# MED23 – Mediator of RNA polymerase II transcription subunit 23, Sus scrofa

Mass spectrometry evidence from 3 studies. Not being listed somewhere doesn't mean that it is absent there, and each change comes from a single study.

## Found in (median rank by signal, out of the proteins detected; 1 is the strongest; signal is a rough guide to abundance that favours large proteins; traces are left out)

granulosa cells  rank 1100 of 3100 (1 study)
pancreatic ductal organoids  rank 3300 of 8300 (1 study)
pancreas  rank 3100 of 6000 (1 study)